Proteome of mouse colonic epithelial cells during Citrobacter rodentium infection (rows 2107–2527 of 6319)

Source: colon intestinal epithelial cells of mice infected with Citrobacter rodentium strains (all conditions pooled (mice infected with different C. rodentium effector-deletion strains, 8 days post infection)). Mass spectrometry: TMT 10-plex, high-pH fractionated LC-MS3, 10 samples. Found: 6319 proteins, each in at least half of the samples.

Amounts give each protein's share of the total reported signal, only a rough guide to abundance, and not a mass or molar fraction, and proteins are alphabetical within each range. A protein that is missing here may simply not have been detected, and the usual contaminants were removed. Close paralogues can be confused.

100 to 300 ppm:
Gene,Organism
A1cf,Mus musculus
Abhd14b,Mus musculus
Abi1,Mus musculus
Adcy6,Mus musculus
Adh5,Mus musculus
Adpgk,Mus musculus
Aga,Mus musculus
ahpC,Citrobacter rodentium
Akr7a2,Mus musculus
Alg2,Mus musculus
Anks4b,Mus musculus
Aoc1,Mus musculus
App,Mus musculus
Arf4,Mus musculus
Arl1,Mus musculus
Arl6ip5,Mus musculus
Arpc4,Mus musculus
Atg3,Mus musculus
Atp5mf,Mus musculus
Atp6v1h,Mus musculus
Bag1,Mus musculus
Bag5,Mus musculus
Bak1,Mus musculus
Baz1a,Mus musculus
Bcap29,Mus musculus
Bckdha,Mus musculus
Bcs1l,Mus musculus
Bicdl2,Mus musculus
Bnip5,Mus musculus
Brix1,Mus musculus
Bub3,Mus musculus
Cactin,Mus musculus
Cacybp,Mus musculus
Capn2,Mus musculus
Carmil1,Mus musculus
Cdc40,Mus musculus
Cdkn2aip,Mus musculus
Cds2,Mus musculus
Cep131,Mus musculus
Cep55,Mus musculus
Cfb,Mus musculus
Cgref1,Mus musculus
Chd2,Mus musculus
Clip1,Mus musculus
Cndp2,Mus musculus
Cope,Mus musculus
Coq5,Mus musculus
Coq6,Mus musculus
Csnk2b,Mus musculus
Cttnbp2nl,Mus musculus
Cux1,Mus musculus
Cyb5r1,Mus musculus
Dbi,Mus musculus
Dcps,Mus musculus
Ddx54,Mus musculus
Dmac2l,Mus musculus
Dnajb6,Mus musculus
Duoxa2,Mus musculus
Dync1li2,Mus musculus
Edf1,Mus musculus
Eed,Mus musculus
Ehmt2,Mus musculus
Eif2ak3,Mus musculus
Eif3d,Mus musculus
Elac2,Mus musculus
Elp1,Mus musculus
Ergic3,Mus musculus
espB,Citrobacter rodentium
espD,Citrobacter rodentium
Exoc4,Mus musculus
Exoc8,Mus musculus
Exog,Mus musculus
Exosc9,Mus musculus
Fbln1,Mus musculus
Fdft1,Mus musculus
Fgb,Mus musculus
Fkbp2,Mus musculus
Fxr2,Mus musculus
Fyco1,Mus musculus
Gadd45gip1,Mus musculus
Gal3st2,Mus musculus
Gba1,Mus musculus
Glul,Mus musculus
Golga1,Mus musculus
Golga7,Mus musculus
Gopc,Mus musculus
Gpatch8,Mus musculus
Gpr107,Mus musculus
Gpx1,Mus musculus
Grsf1,Mus musculus
Gss,Mus musculus
Guf1,Mus musculus
Hectd3,Mus musculus
Hmga2,Mus musculus
Hmgcs1,Mus musculus
Hnrnpa0,Mus musculus
Hook2,Mus musculus
Hspa13,Mus musculus
Hspa14,Mus musculus
Igkc,Mus musculus
Ints10,Mus musculus
IntS13,Mus musculus
Ints4,Mus musculus
Ints6,Mus musculus
Isca2,Mus musculus
Itgb6,Mus musculus
Itsn1,Mus musculus
Jak1,Mus musculus
Kif21a,Mus musculus
Kin,Mus musculus
Klf4,Mus musculus
Kri1,Mus musculus
Krtcap3,Mus musculus
Larp4,Mus musculus
Leo1,Mus musculus
Lias,Mus musculus
Lig3,Mus musculus
lpp,Citrobacter rodentium
Luc7l2,Mus musculus
Mcm4,Mus musculus
Mgat1,Mus musculus
Mgst3,Mus musculus
Mipep,Mus musculus
Mrpl17,Mus musculus
Mrpl2,Mus musculus
Mrpl30,Mus musculus
Mrpl32,Mus musculus
Mrpl43,Mus musculus
Mrpl49,Mus musculus
Mrpl57,Mus musculus
Mrpl9,Mus musculus
Msh2,Mus musculus
Msra,Mus musculus
Mtatp8,Mus musculus
Mtpap,Mus musculus
Myef2,Mus musculus
Naa50,Mus musculus
Nadk2,Mus musculus
Ndrg2,Mus musculus
Nenf,Mus musculus
Nit2,Mus musculus
Noc2l,Mus musculus
Nol8,Mus musculus
Nsd1,Mus musculus
Nup35,Mus musculus
oppA,Citrobacter rodentium
Oxsr1,Mus musculus
P2rx4,Mus musculus
Pak1ip1,Mus musculus
Pam,Mus musculus
Pcmt1,Mus musculus
Pde9a,Mus musculus
Pdk1,Mus musculus
Pdlim2,Mus musculus
Pef1,Mus musculus
Pes1,Mus musculus
Pitpnb,Mus musculus
Pklr,Mus musculus
Pla2g4a,Mus musculus
Plaa,Mus musculus
Polr2c,Mus musculus
Ppan,Mus musculus
Ppid,Mus musculus
Pqbp1,Mus musculus
Prpf38b,Mus musculus
Psmd6,Mus musculus
Ptbp3,Mus musculus
Ptpn11,Mus musculus
Qdpr,Mus musculus
Qsox2,Mus musculus
Rab27a,Mus musculus
Rab9a,Mus musculus
Rac1,Mus musculus
Ralgapb,Mus musculus
Raver1,Mus musculus
Retsat,Mus musculus
Rfc4,Mus musculus
Rfk,Mus musculus
Ripk1,Mus musculus
Rmdn1,Mus musculus
ROD_15641,Citrobacter rodentium
Rpl22,Mus musculus
Rpl35,Mus musculus
rplL,Citrobacter rodentium
Rprd2,Mus musculus
rpsA,Citrobacter rodentium
Rrp1,Mus musculus
Rtn3,Mus musculus
Rtn4ip1,Mus musculus
Sarnp,Mus musculus
Scaf1,Mus musculus
Sco1,Mus musculus
Sdhc,Mus musculus
Sec23b,Mus musculus
Sec24a,Mus musculus
Selenof,Mus musculus
Septin2,Mus musculus
Sgta,Mus musculus
Sh3gl1,Mus musculus
Skp1,Mus musculus
Slc35b2,Mus musculus
Slc37a1,Mus musculus
Slc67a1,Mus musculus
Smap1,Mus musculus
Smndc1,Mus musculus
Snap29,Mus musculus
Snrpd3,Mus musculus
Snrpn,Mus musculus
Snx13,Mus musculus
Snx2,Mus musculus
Soat1,Mus musculus
Spcs1,Mus musculus
Sppl2a,Mus musculus
Spryd4,Mus musculus
Src,Mus musculus
Srek1,Mus musculus
Srsf10,Mus musculus
Ssbp1,Mus musculus
Stag2,Mus musculus
Stim2,Mus musculus
Sub1,Mus musculus
Sytl2,Mus musculus
Taok3,Mus musculus
Tcea1,Mus musculus
Tcf25,Mus musculus
Tdrd3,Mus musculus
Terf2ip,Mus musculus
Tgm2,Mus musculus
Thoc7,Mus musculus
Timm29,Mus musculus
Timm8b,Mus musculus
Tmem168,Mus musculus
Tmem209,Mus musculus
Tmem30a,Mus musculus
Tmem30b,Mus musculus
Tmem41b,Mus musculus
Tmem87b,Mus musculus
Tmprss4,Mus musculus
Tom1,Mus musculus
Top3b,Mus musculus
Tppp3,Mus musculus
Trak1,Mus musculus
Txnl1,Mus musculus
U2af1,Mus musculus
Uap1,Mus musculus
Uchl5,Mus musculus
Uqcr10,Mus musculus
Urb1,Mus musculus
Usp14,Mus musculus
Vrk2,Mus musculus
Wdr46,Mus musculus
Wdr5,Mus musculus
Wfs1,Mus musculus

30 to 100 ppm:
Gene name,Organism
Aacs,Mus musculus
Abcb6,Mus musculus
Abcg2,Mus musculus
Abhd11,Mus musculus
Adk,Mus musculus
Agpat2,Mus musculus
Aip,Mus musculus
Aldh1a1,Mus musculus
Alg9,Mus musculus
Ap1m1,Mus musculus
Apoa4,Mus musculus
Arf5,Mus musculus
Arfgap1,Mus musculus
Atp6ap2,Mus musculus
Atp9a,Mus musculus
Atpaf2,Mus musculus
Atxn2,Mus musculus
Auh,Mus musculus
Aup1,Mus musculus
Bag6,Mus musculus
Baz2a,Mus musculus
Bckdhb,Mus musculus
Brox,Mus musculus
Btf3,Mus musculus
Cdcp1,Mus musculus
Cdk12,Mus musculus
Chp2,Mus musculus
Coasy,Mus musculus
Cobl,Mus musculus
Cobll1,Mus musculus
Cops2,Mus musculus
Copz1,Mus musculus
Coq7,Mus musculus
Cox6c,Mus musculus
Cryz,Mus musculus
Cth,Mus musculus
Cul2,Mus musculus
Des,Mus musculus
Dgka,Mus musculus
Dnajc16,Mus musculus
Dnajc19,Mus musculus
Dock5,Mus musculus
Dpp4,Mus musculus
Dtymk,Mus musculus
Eif1a,Mus musculus
Eif2ak2,Mus musculus
Eif3g,Mus musculus
Elf3,Mus musculus
Elovl7,Mus musculus
Emc10,Mus musculus
Emc2,Mus musculus
Emg1,Mus musculus
Exoc3,Mus musculus
Exosc8,Mus musculus
Fabp2,Mus musculus
Fahd2a,Mus musculus
Fam83b,Mus musculus
Fblim1,Mus musculus
Fcho2,Mus musculus
Fgfr1op2,Mus musculus
Fkbp5,Mus musculus
fkpA,Citrobacter rodentium
Fmo2,Mus musculus
Gatad2b,Mus musculus
Gatb,Mus musculus
Get3,Mus musculus
Gigyf2,Mus musculus
Gltp,Mus musculus
Gnaq,Mus musculus
Gnpat,Mus musculus
Grn,Mus musculus
groS,Citrobacter rodentium
Hdac2,Mus musculus
Hdhd3,Mus musculus
Hira,Mus musculus
Hsd17b8,Mus musculus
Igf2bp2,Mus musculus
ilvD,Citrobacter rodentium
Insr,Mus musculus
Ints5,Mus musculus
Itih5,Mus musculus
Kpna3,Mus musculus
Krr1,Mus musculus
Lamtor1,Mus musculus
Lamtor5,Mus musculus
Lmbrd2,Mus musculus
Lpcat2,Mus musculus
Lsg1,Mus musculus
Ltf,Mus musculus
Luc7l,Mus musculus
Lyn,Mus musculus
Mbnl1,Mus musculus
Mcm2,Mus musculus
Mcub,Mus musculus
Mesd,Mus musculus
Mfap1b,Mus musculus
Mgat4b,Mus musculus
Mgst1,Mus musculus
Mical1,Mus musculus
Mmab,Mus musculus
Morf4l2,Mus musculus
Mospd2,Mus musculus
Mrpl10,Mus musculus
Mrpl28,Mus musculus
Mrpl4,Mus musculus
Mrpl53,Mus musculus
Mtnd1,Mus musculus
Mtres1,Mus musculus
Mul1,Mus musculus
Naca,Mus musculus
Naip1,Mus musculus
Nampt,Mus musculus
Nap1l1,Mus musculus
Naxe,Mus musculus
Ndufa3,Mus musculus
Ndufaf5,Mus musculus
Ndufb8,Mus musculus
Ngp,Mus musculus
Nmi,Mus musculus
Nmral1,Mus musculus
Nsd3,Mus musculus
Ostc,Mus musculus
Pafah1b3,Mus musculus
Parp12,Mus musculus
Pigk,Mus musculus
Pofut2,Mus musculus
Psma5,Mus musculus
Ptges3,Mus musculus
Rabep2,Mus musculus
Rabl3,Mus musculus
Rae1,Mus musculus
Rap1b,Mus musculus
Rbbp4,Mus musculus
Rbm26,Mus musculus
Rhpn2,Mus musculus
Riox2,Mus musculus
Rplp1,Mus musculus
Scamp2,Mus musculus
Sec23a,Mus musculus
Sfswap,Mus musculus
Slc13a2,Mus musculus
Slirp,Mus musculus
Sp1,Mus musculus
Steep1,Mus musculus
Stx8,Mus musculus
Tapbpl,Mus musculus
Tasor,Mus musculus
Tcea3,Mus musculus
Timm17b,Mus musculus
Timm23,Mus musculus
Tmem230,Mus musculus
Tmtc3,Mus musculus
Tnc,Mus musculus
Tomm22,Mus musculus
Tpx2,Mus musculus
Tra2b,Mus musculus
Triobp,Mus musculus
Trmt1l,Mus musculus
Txlna,Mus musculus
Txndc12,Mus musculus
Ubxn4,Mus musculus
Vac14,Mus musculus
Vamp8,Mus musculus
Vps4a,Mus musculus
Wasf2,Mus musculus
Wiz,Mus musculus
Zc3h13,Mus musculus
Zfpl1,Mus musculus